## Penicillin-binding protein 2B (penA), Streptococcus pneumoniae

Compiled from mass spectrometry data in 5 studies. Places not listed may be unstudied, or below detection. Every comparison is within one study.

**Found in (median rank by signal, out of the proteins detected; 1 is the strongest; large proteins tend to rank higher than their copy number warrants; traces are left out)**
• cultured cells | rank 390 of 1100 (3 studies, 120 to 630)

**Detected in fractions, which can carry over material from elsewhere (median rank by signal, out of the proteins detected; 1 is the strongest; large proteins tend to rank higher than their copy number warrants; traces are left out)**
• cultured cells, extracellular vesicles | rank 150 of 660 (1 study)

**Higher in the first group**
• in vivo-mimicking metal medium (IVM-CDM) vs standard CDM [Streptococcus pneumoniae strain BHN418 cultured to exponential phase]: 1.5× (n=3)

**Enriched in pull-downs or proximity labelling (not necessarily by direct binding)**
• GpsB-FLAG pull-down vs untagged wild-type mock pull-down [anti-FLAG pull-downs from formaldehyde-crosslinked Streptococcus pneumoniae D39 cells grown in BHI medium]: 9.5× (n=3)